# Phenylpyruvic acid

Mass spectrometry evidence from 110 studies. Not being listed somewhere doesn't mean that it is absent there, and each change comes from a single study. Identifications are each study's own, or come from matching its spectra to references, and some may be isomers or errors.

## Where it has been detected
- blood plasma (Homo sapiens)  18 studies
- blood serum (Homo sapiens)  8 studies
- feces (Homo sapiens)  7 studies
- blood serum (Mus musculus)  7 studies
- blood plasma (Mus musculus)  4 studies
- cultured cells (Escherichia coli)  3 studies
- urine (Homo sapiens)  3 studies
- feces (Mus musculus)  3 studies
- cecal contents (Mus musculus)  3 studies
- L1 larva (Caenorhabditis elegans)  2 studies
- lung (Mus musculus)  2 studies
- liver (Mus musculus)  2 studies
- kidney (Mus musculus)  2 studies
- cecum (Mus musculus)  2 studies
- cultured cells (Saccharomyces cerevisiae)  2 studies
- bulb (Allium sativum)  1 study
- seedling (Arabidopsis thaliana)  1 study
- merozoites (Babesia divergens)  1 study
- cultured cells (Bacillus subtilis)  1 study
- skeletal muscle (Bos taurus)  1 study
- duodenum (Canis lupus familiaris)  1 study
- ileum (Canis lupus familiaris)  1 study
- colon (Canis lupus familiaris)  1 study
- rectum (Canis lupus familiaris)  1 study
- edible part (Daucus carota)  1 study
- fruit (Eriobotrya japonica)  1 study
- edible part (Fragaria x ananassa)  1 study
- sputum (Homo sapiens)  1 study
- skeletal muscle (Homo sapiens)  1 study
- left ventricle (Homo sapiens)  1 study
- HTR-8/SVneo cells (Homo sapiens)  1 study
- blood serum (Homo sapiens with Plasmodium falciparum)  1 study
- liver (Homo sapiens)  1 study
- jejunum lumen (Homo sapiens)  1 study
- HOG cells (Homo sapiens)  1 study
- U2OS cells (Homo sapiens)  1 study
- intestinal lumen (Homo sapiens)  1 study
- stool (Homo sapiens)  1 study
- ovarian cancer cells (Homo sapiens)  1 study
- amniotic fluid (Homo sapiens)  1 study
- ICC21 cells (Homo sapiens)  1 study
- xenograft tumor (Homo sapiens with Mus musculus)  1 study
- feces (Homo sapiens with Campylobacter)  1 study
- MIA PaCa-2 cells (Homo sapiens)  1 study
- red blood cells (Homo sapiens with Babesia divergens)  1 study
- IMR-90 cells (Homo sapiens)  1 study
- right atrium (Homo sapiens)  1 study
- right ventricle (Homo sapiens)  1 study
- leaf (Lactuca sativa)  1 study
- blood plasma (Macaca mulatta)  1 study
- edible part (Malus domestica)  1 study
- cecal contents (Mus musculus with Clostridioides difficile)  1 study
- cecal contents (Mus musculus with Clostridium sporogenes)  1 study
- feces (Mus musculus with Clostridium sporogenes)  1 study
- urine (Mus musculus)  1 study
- urine (Mus musculus with Clostridium sporogenes)  1 study
- blood plasma (Mus musculus with Plasmodium chabaudi)  1 study
- stress erythroid progenitors (Mus musculus)  1 study
- cecum (Mus musculus with Escherichia coli)  1 study
- hematopoietic stem and progenitor cells (Mus musculus)  1 study
- colon contents (Mus musculus)  1 study
- extraocular muscle (Mus musculus)  1 study
- bladder (Mus musculus)  1 study
- heart (Mus musculus)  1 study
- feces (Mus musculus with Limosilactobacillus reuteri)  1 study
- edible part (Musa acuminata)  1 study
- leaf (Ocimum basilicum)  1 study
- rumen fluid (Ovis aries)  1 study
- cultured cells (Plasmodium falciparum)  1 study
- edible part (Prunus persica)  1 study
- edible part (Pyrus communis)  1 study
- retina (Rattus norvegicus)  1 study
- esophageal epithelium (Rattus norvegicus)  1 study
- heart (Rattus norvegicus)  1 study
- kidney (Rattus norvegicus)  1 study
- liver (Rattus norvegicus)  1 study
- lung (Rattus norvegicus)  1 study
- urine (Rattus norvegicus)  1 study
- blood plasma (Rattus norvegicus)  1 study
- fruit (Solanum lycopersicum)  1 study
- blood plasma (Tamiasciurus hudsonicus)  1 study
- cultured cells (Toxoplasma gondii)  1 study
- cecal microbiota (microbial community)  1 study
- feces (microbial community with Homo sapiens)  1 study

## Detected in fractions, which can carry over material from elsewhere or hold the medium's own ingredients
- cultured cells, culture medium (Escherichia coli)  1 study
- cardiac fibroblasts, culture medium (Homo sapiens)  1 study
- erythrocyte culture medium, culture medium (Homo sapiens with Babesia divergens)  1 study
- HL-1 cells, culture medium (Mus musculus)  1 study
- reactor water, culture medium (microbial community)  1 study

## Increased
- febrile malaria in transmission season vs asymptomatic infection at end of dry season — blood plasma of Malian individuals infected with Plasmodium falciparum — 2.5-fold (n=12)
- high-dose glucagon infusion 71 h vs before infusion — blood plasma of healthy adults with overweight or obesity — 1.7-fold (n=10)
- low-dose glucagon vs placebo, both at 71 h of infusion — blood plasma of healthy adults with overweight or obesity — 1.6-fold (n=10)
- high-dose glucagon vs placebo, both at 71 h of infusion — blood plasma of healthy adults with overweight or obesity — 1.9-fold (n=10)
- melioidosis vs culture-negative suspected infection — blood plasma of adult patients hospitalized with suspected infection and control participants — 2-fold (n=22)
- bacteremia without sepsis vs ambulatory controls — plasma from adult humans — 1.7-fold (n=18)
- Plasmodium falciparum malaria vs before infection — serum of children — 1.9-fold (n=99)
- 24 h after C. difficile challenge vs before challenge — cecal content of cefoperazone-treated adult C57BL/6 mice — 6.2-fold (n=7)
- 30 h after C. difficile challenge vs before challenge — cecal content of cefoperazone-treated adult C57BL/6 mice — 12-fold (n=7)
- fldC mutant vs wild-type Clostridium sporogenes colonization — cecal contents of germ-free Swiss Webster mice mono-colonized with Clostridium sporogenes — 260-fold (n=5)
- high-fat high-sucrose (western) diet vs chow diet — cecum of male C57BL/6J mice — 7.1-fold (n=3)
- 0.15 mM MnCl2 vs untreated — Bacillus subtilis mneP mneS mutant cells grown in LB — 7.8-fold (n=3)
- 0.15 mM MnCl2 vs untreated — Bacillus subtilis sodA mutant cells grown in LB — 7.8-fold (n=3)
- 0.15 mM MnCl2 vs untreated — Bacillus subtilis yqgC sodA double mutant cells grown in LB — 12-fold (n=3)
- 0.15 mM MnCl2 vs untreated — Bacillus subtilis yqgC mutant cells grown in LB — 6.7-fold (n=3)
- yqgC sodA mutant vs wild type, both with 0.15 mM MnCl2 — Bacillus subtilis yqgC sodA double mutant cells grown in LB vs Bacillus subtilis CU1065 cells grown in LB — 17-fold (n=3)
- 0.15 mM MnCl2 for 60 min vs untreated, mneP mneS deletion — Bacillus subtilis CU1065 cells grown in LB — 17-fold (n=3)
- 0.15 mM MnCl2 for 60 min vs untreated, sodA deletion — Bacillus subtilis CU1065 cells grown in LB — 4.4-fold (n=3)
- 0.15 mM MnCl2 for 60 min vs untreated, yqgC sodA deletion — Bacillus subtilis CU1065 cells grown in LB — 11-fold (n=3)
- 0.15 mM MnCl2 for 60 min vs untreated, yqgC deletion — Bacillus subtilis CU1065 cells grown in LB — 1.7-fold (n=3)
- Babesia divergens infection vs uninfected — culture supernatant of human A+ erythrocyte cultures — 28-fold (n=5)
- fldC mutant vs wild-type Clostridium sporogenes colonization — feces of germ-free Swiss Webster mice mono-colonized with Clostridium sporogenes — 23-fold (n=5)
- prenatal rapamycin vs vehicle in Tsc1 knockout — kidneys of newborn (P0) mice — 1.8-fold (n=5)
- starvation (4 h) vs feeding (4 h), both empty vector RNAi — L1 larvae of Caenorhabditis elegans — 2.1-fold (n=3)
- daytime feeding vs night feeding, collected at ZT11 — liver of adult male C57BL/6 mice — 13-fold (n=3)
- Babesia divergens infection vs uninfected — human A+ erythrocyte cultures (pellets) — 24-fold (n=3)
- fldC mutant vs wild-type Clostridium sporogenes colonization — urine of germ-free Swiss Webster mice mono-colonized with Clostridium sporogenes — 1.8-fold (n=3)

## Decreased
- E. lenta AB12n2 colonization vs germ-free — serum of gnotobiotic male C57BL/6J mice — 1.7-fold (n=4)
- TgLC vs TgL mice after tamoxifen, both fed — serum of adult mice — 1.9-fold (n=4)
- fasted vs fed in TgL mice after tamoxifen — serum of adult mice — 2.8-fold (n=4)
- amoxicillin vs vehicle — luminal contents of the cecum of C57BL/6 mice — 12-fold (n=6)
- amoxicillin vs vehicle — luminal contents of the colon of C57BL/6 mice — 4.7-fold (n=5)
- ccpA mutant vs wild type, 3 h — Staphylococcus aureus UAMS-1 cells grown in TSB with 14 mM glucose — 1.9-fold (n=3)
- 6 h after SAM withdrawal vs 0 h — SAM1 SAM2 double-knockout Saccharomyces cerevisiae cells (CEN.PK) — 2.5-fold (n=3)
- amoxicillin vs vehicle — luminal contents of the distal small intestine of C57BL/6 mice — 2.8-fold (n=6)
- daytime feeding vs night feeding, collected at ZT23 — heart of adult male C57BL/6 mice — 11-fold (n=3)
- nephron progenitor Tsc1 knockout vs wild type, both vehicle — kidneys of newborn (P0) mice — 3.9-fold (n=7)
- pasture-finished vs grain-finished — cooked pectoralis profundus muscle of Black Angus cattle — 3.4-fold (n=17)